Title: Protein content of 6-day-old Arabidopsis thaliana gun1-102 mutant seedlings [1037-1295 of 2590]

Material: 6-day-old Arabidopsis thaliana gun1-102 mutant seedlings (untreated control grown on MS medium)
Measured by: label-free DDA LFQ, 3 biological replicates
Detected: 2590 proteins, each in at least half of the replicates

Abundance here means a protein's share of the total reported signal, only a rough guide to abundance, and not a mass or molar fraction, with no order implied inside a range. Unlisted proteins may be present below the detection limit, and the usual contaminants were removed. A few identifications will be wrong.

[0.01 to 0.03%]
Symbol,Description
ABCE2,ABC transporter E family member 2
ABCI8,"Iron-sulfur cluster assembly SufBD family protein ABCI8, chloroplastic"
ACA8,"Calcium-transporting ATPase 8, plasma membrane-type"
ACLA-3,ATP-citrate synthase alpha chain protein 3
ACR12,ACT domain-containing protein ACR12
ACS,"Acetyl-coenzyme A synthetase, chloroplastic/glyoxysomal"
AIP1-2,Actin-interacting protein 1-2
ALDH6B2,"Methylmalonate-semialdehyde dehydrogenase [acylating], mitochondrial"
AMY3,"Alpha-amylase 3, chloroplastic"
AOC2,"Allene oxide cyclase 2, chloroplastic"
APP1,Aminopeptidase P1
APS2,ATP sulfurylase 2
ARD3,Acireductone dioxygenase 3
At1g01080,At1g01080/T25K16_7
At1g08110,Lactoylglutathione lyase
At1g29660,GDSL esterase/lipase At1g29660
At1g30630,Coatomer subunit epsilon-1
At1g54220,"Dihydrolipoyllysine-residue acetyltransferase component 3 of pyruvate dehydrogenase complex, mitochondrial"
At1g62640,"Beta-ketoacyl-[acyl-carrier-protein] synthase III, chloroplastic"
At1g62780,"Dimethylallyl, adenosine tRNA methylthiotransferase"
At1g63660,GMP synthase [glutamine-hydrolyzing]
At1g72550,"Phenylalanine--tRNA ligase beta subunit, cytoplasmic"
At1g79010,"NADH dehydrogenase [ubiquinone] iron-sulfur protein 8-A, mitochondrial"
At2g02050,NADH dehydrogenase [ubiquinone] 1 beta subcomplex subunit 7
At2g04520,Eukaryotic translation initiation factor 4C
At2g14880,Uncharacterized protein At2g14880
At2g18110,Elongation factor 1-delta 2
At2g27680,At2g27680/F15K20.22
At2g32520,Alpha/beta-Hydrolases superfamily protein
At2g35040,AICARFT/IMPCHase bienzyme family protein
At2g35410,Putative chloroplast RNA binding protein
At3g04600,"Tryptophan--tRNA ligase, cytoplasmic"
At3g15260,Probable protein phosphatase 2C 39
At3g22850,Aluminum induced protein with YGL and LRDR motifs
At3g23600,AT3g23600/MDB19_9
At3g28300/At3g28290,UPF0496 protein At3g28300
At4g09670,Uncharacterized oxidoreductase At4g09670
At4g13360,"3-hydroxyisobutyryl-CoA hydrolase-like protein 3, mitochondrial"
At4g17830,Acetylornithine deacetylase
At4g29480,AT4g29480/F17A13_300
At5g01750,Protein LURP-one-related 15
At5g06060,Tropinone reductase homolog At5g06060
At5g08300,"Succinate--CoA ligase [ADP-forming] subunit alpha-1, mitochondrial"
At5g10160,3-hydroxyacyl-[acyl-carrier-protein] dehydratase
At5g11420,BIIDXI-like protein At5g11420
At5g11560,ER membrane protein complex subunit 1
At5g11770,"NADH dehydrogenase [ubiquinone] iron-sulfur protein 7, mitochondrial"
At5g14590,"Isocitrate dehydrogenase [NADP], chloroplastic/mitochondrial"
At5g16590,Probable inactive receptor kinase At5g16590
At5g19440,At5g19440
At5g36230,ARM repeat superfamily protein
At5g44320,Eukaryotic translation initiation factor 3 subunit D
At5g44380,Berberine bridge enzyme-like 24
At5g46580,"Pentatricopeptide repeat-containing protein At5g46580, chloroplastic"
At5g47890,NADH dehydrogenase [ubiquinone] 1 alpha subcomplex subunit 2
At5g51010,Rubredoxin-like superfamily protein
ATOZI1,AT0ZI1 protein
ATP1,"Probable pterin-4-alpha-carbinolamine dehydratase, chloroplastic"
BAG7,BAG family molecular chaperone regulator 7
BCCP1,"Biotin carboxyl carrier protein of acetyl-CoA carboxylase 1, chloroplastic"
BGLU21,Beta-glucosidase 21
BOU,Mitochondrial carnitine/acylcarnitine carrier-like protein
BPA1,Binding partner of ACD11 1
BXL4,Beta-D-xylosidase 4
CAND1,Cullin-associated NEDD8-dissociated protein 1
CCaP1,Cytosolic calcium-binding protein 1
CCOAOMT1,Caffeoyl-CoA O-methyltransferase 1
CDSP32,"Thioredoxin-like protein CDSP32, chloroplastic"
CER2,Protein ECERIFERUM 2
CHLI2,"Magnesium-chelatase subunit ChlI-2, chloroplastic"
CIB22,NADH dehydrogenase [ubiquinone] 1 beta subcomplex subunit 9
CINV1,Alkaline/neutral invertase CINV1
CLC2,Clathrin light chain 2
CLMP1,Protein CLMP1
CLPP6,"ATP-dependent Clp protease proteolytic subunit 6, chloroplastic"
CLPR3,"ATP-dependent Clp protease proteolytic subunit-related protein 3, chloroplastic"
CLPT2,"ATP-dependent Clp protease ATP-binding subunit CLPT2, chloroplastic"
CPK3,Calcium-dependent protein kinase 3
CSY3,"Citrate synthase 3, peroxisomal"
CWINV1,"Beta-fructofuranosidase, insoluble isoenzyme CWINV1"
CXE12,Probable carboxylesterase 12
CXE13,Probable carboxylesterase 13
CYP37,"Peptidyl-prolyl cis-trans isomerase CYP37, chloroplastic"
CYS4,Cysteine proteinase inhibitor 4
CYS6,Cysteine proteinase inhibitor 6
CYTB5-D,Cytochrome B5 isoform D
DAPB1,"4-hydroxy-tetrahydrodipicolinate reductase 1, chloroplastic"
DDI1,Protein DNA-DAMAGE INDUCIBLE 1
DRP1C,Phragmoplastin DRP1C
DRP3A,Dynamin-related protein 3A
EIF2B,Eukaryotic translation initiation factor 2 subunit beta
EIF4A3,Eukaryotic initiation factor 4A-III homolog
EIF4B2,Eukaryotic translation initiation factor 4B2
EIF5B1,Eukaryotic translation initiation factor 5B
EMB1144,"Chorismate synthase, chloroplastic"
ENH1,Rubredoxin family protein
ERD10,Dehydrin ERD10
EXPA1,Expansin-A1
F13G24.260,Furry
F18E5.200,AT4g21580/F18E5_200
F22O6_120,At3g52500
F24K9.7,Eukaryotic translation initiation factor 3 subunit G
F26G5_50,At3g44100
FAD6,"Omega-6 fatty acid desaturase, chloroplastic"
FKBP13,"Peptidyl-prolyl cis-trans isomerase FKBP13, chloroplastic"
FLA1,Fasciclin-like arabinogalactan protein 1
FLA7,Fasciclin-like arabinogalactan protein 7
FLA9,Fasciclin-like arabinogalactan protein 9
FLU,"Protein FLUORESCENT IN BLUE LIGHT, chloroplastic"
FOLD2,Bifunctional protein FolD 2
FTRA2,"Ferredoxin-thioredoxin reductase subunit A2, chloroplastic"
FTRC,"Ferredoxin-thioredoxin reductase catalytic chain, chloroplastic"
GAD1,Glutamate decarboxylase 1
GAMMACAL2,"Gamma carbonic anhydrase-like 2, mitochondrial"
GASA1,Gibberellin-regulated protein 1
GASA4,Gibberellin-regulated protein 4
GATA,"Glutamyl-tRNA(Gln) amidotransferase subunit A, chloroplastic/mitochondrial"
GDI1,Guanosine nucleotide diphosphate dissociation inhibitor 1
GDPDL4,Glycerophosphodiester phosphodiesterase GDPDL4
GGP1,Gamma-glutamyl peptidase 1
GLB1,Nitrogen regulatory protein P-II homolog
GLN1-1,Glutamine synthetase cytosolic isozyme 1-1
GPAT4,Glycerol-3-phosphate 2-O-acyltransferase 4
GRXS16,"Bifunctional monothiol glutaredoxin-S16, chloroplastic"
GSH2,"Glutathione synthetase, chloroplastic"
GSTL3,Glutathione S-transferase L3
GSTU27,Glutathione S-transferase U27
GSTU5,Glutathione S-transferase U5
HHL1,"Protein HHL1, chloroplastic"
HIRD11,Dehydrin HIRD11
HISN1A,"ATP phosphoribosyltransferase 1, chloroplastic"
HISN1B,"ATP phosphoribosyltransferase 2, chloroplastic"
HO1,"Heme oxygenase 1, chloroplastic"
HOP1,Hsp70-Hsp90 organizing protein 1
HSBP,Heat shock factor-binding protein
HSK,Homoserine kinase
HXK1,Hexokinase-1
IGMT5,Indole glucosinolate O-methyltransferase 5
KAB1,Probable voltage-gated potassium channel subunit beta
LACS9,"Long chain acyl-CoA synthetase 9, chloroplastic"
LIL3.1,"Light-harvesting complex-like protein 3 isotype 1, chloroplastic"
LPA3,Protein LPA3
LTA3,"Dihydrolipoyllysine-residue acetyltransferase component 1 of pyruvate dehydrogenase complex, mitochondrial"
LTPG6,Non-specific lipid transfer protein GPI-anchored 6
MAH20.10,Ribosomal RNA small subunit methyltransferase J
MAP65-1,65-kDa microtubule-associated protein 1
MBD10,Methyl-CpG-binding domain-containing protein 10
MBF1A,Multiprotein-bridging factor 1a
MCD7.8,Pyruvate kinase
MLP328,MLP-like protein 328
MMT1,Methionine S-methyltransferase
MP3,Probable steroid-binding protein 3
MPH1,Protein MAINTENANCE OF PSII UNDER HIGH LIGHT 1
MRF3,MA3 DOMAIN-CONTAINING TRANSLATION REGULATORY FACTOR 3
MTG13.11,Low-density receptor-like protein
MUR1,"GDP-mannose 4,6 dehydratase 2"
MVD1,"Diphosphomevalonate decarboxylase MVD1, peroxisomal"
NAD9,NADH dehydrogenase [ubiquinone] iron-sulfur protein 3
NCL,Sodium/calcium exchanger NCL
ND2,NADH-ubiquinone oxidoreductase chain 2
NOT1,Transcription regulator
NRP1,NAP1-related protein 1
NSF,Vesicle-fusing ATPase
NTF2,Nuclear transport factor 2
NTRC,NADPH-dependent thioredoxin reductase 3
OASC,"Cysteine synthase, mitochondrial"
OBAP2A,Oil body-associated protein 2A
OEP163,"Outer envelope pore protein 16-3, chloroplastic/mitochondrial"
OEP6,At3g63160
P5CSB,Delta-1-pyrroline-5-carboxylate synthase B
P67,"Pentatricopeptide repeat-containing protein At4g16390, chloroplastic"
PAP2,"Probable plastid-lipid-associated protein 2, chloroplastic"
PAP26,Bifunctional purple acid phosphatase 26
PAP4,"Probable plastid-lipid-associated protein 4, chloroplastic"
PAT,Bifunctional aspartate aminotransferase and glutamate/aspartate-prephenate aminotransferase
PATL3,Patellin-3
PATL4,Patellin-4
PBB1,Proteasome subunit beta type-7-A
PBE1,Proteasome subunit beta type-5-A
PCNA,Proliferating cellular nuclear antigen 1
PDIL1-3,Protein disulfide isomerase-like 1-3
PDS,"15-cis-phytoene desaturase, chloroplastic/chromoplastic"
PER16,Peroxidase 16
PEX11D,Peroxisomal membrane protein 11D
PHS2,"Alpha-glucan phosphorylase 2, cytosolic"
PIP1-3,Aquaporin PIP1-3
PLGG1,"Plastidal glycolate/glycerate translocator 1, chloroplastic"
PNSB1,"Photosynthetic NDH subunit of subcomplex B 1, chloroplastic"
PPC3-1.2,Probable protein phosphatase 2C 20
PROC1,Pyrroline-5-carboxylate reductase
PSB28,"Photosystem II reaction center PSB28 protein, chloroplastic"
PTAC17,At1g80480
PYD1,"Dihydropyrimidine dehydrogenase (NADP(+)), chloroplastic"
PYRB,"Aspartate carbamoyltransferase, chloroplastic"
Q67IU5,
RABB1C,Ras-related protein RABB1c
RBP45B,Polyadenylate-binding protein RBP45B
RD2,Adenine nucleotide alpha hydrolases-like superfamily protein
RD21B,Probable cysteine protease RD21B
RER4,"Protein RETICULATA-RELATED 4, chloroplastic"
RFNR2,"Ferredoxin--NADP reductase, root isozyme 2, chloroplastic"
RFS6,Probable galactinol--sucrose galactosyltransferase 6
RGP5,Probable UDP-arabinopyranose mutase 5
RH12,DEAD-box ATP-dependent RNA helicase 12
RHM2,"Trifunctional UDP-glucose 4,6-dehydratase/UDP-4-keto-6-deoxy-D-glucose 3,5-epimerase/UDP-4-keto-L-rhamnose-reductase RHM2"
RICE1,Protein RISC-INTERACTING CLEARING 3'-5' EXORIBONUCLEASE 1
RPL10C,Large ribosomal subunit protein uL16x
RPL13,Large ribosomal subunit protein uL13c
RPL18,Large ribosomal subunit protein uL18c
rpl20,Large ribosomal subunit protein bL20c
RPL27,Large ribosomal subunit protein bL27c
RPL28,Large ribosomal subunit protein bL28c
RPL31,Large ribosomal subunit protein bL31c
RPL31C,Large ribosomal subunit protein eL31x
RPL37A/RPL37C/RPL37B,Large ribosomal subunit protein eL37z
RPN9B,26S proteasome non-ATPase regulatory subunit 13 homolog B
RPP1A,Large ribosomal subunit protein P1w
RPS10A,Small ribosomal subunit protein eS10z
rps18,Small ribosomal subunit protein bS18c
RPS20B,Small ribosomal subunit protein uS10y
RPS23B/RPS23A,Small ribosomal subunit protein uS12y
RPS25B,Small ribosomal subunit protein eS25y
RPS2B/RPS2A,Small ribosomal subunit protein uS5y/uS5u/uS5v
RPS7B,Small ribosomal subunit protein eS7y
RSZ22,Serine/arginine-rich splicing factor RSZ22
RTNLB1,Reticulon-like protein B1
SAFE1,Rubisco methyltransferase family protein
SAHH2,Adenosylhomocysteinase 2
SBE2.2,"1,4-alpha-glucan-branching enzyme 2-2, chloroplastic/amyloplastic"
SBT1.4,Subtilisin-like protease SBT1.4
SBT1.8,Subtilisin-like protease SBT1.8
SDH5,"Succinate dehydrogenase subunit 5, mitochondrial"
SEC24A,Protein transport protein SEC24 A
SKP1A,SKP1-like protein 1A
SKS5,AT1G76160 protein
SLP1,SPFH/Band 7/PHB domain-containing membrane-associated protein family
SMT2,24-methylenesterol C-methyltransferase 2
SOX,Sulfite oxidase
SPP2,Probable sucrose-phosphatase 2
STR9,"Rhodanese-like domain-containing protein 9, chloroplastic"
SUMO1,Small ubiquitin-related modifier 1
SVB,At1g56580/F25P12_18
SVR3,"Putative elongation factor TypA-like SVR3, chloroplastic"
SYP71,Syntaxin-71
T22K7_10,Nicalin
T23J7.130,Aldose 1-epimerase
T24C20_20,AT3G48140 protein
TIC55,"Protein TIC 55, chloroplastic"
TIF3K1,Eukaryotic translation initiation factor 3 subunit K
TMN1,Transmembrane 9 superfamily member 1
TMN3,Transmembrane 9 superfamily member 3
TOM9-2,Mitochondrial import receptor subunit TOM9-2
TPL/TPR1,Protein TOPLESS
TPLATE,Protein TPLATE
UBC36,Ubiquitin-conjugating enzyme E2 36
UGT89C1,Flavonol 7-O-rhamnosyltransferase
VLN4,Villin-4
XK2,Xylulose kinase 2
ZEP,"Zeaxanthin epoxidase, chloroplastic"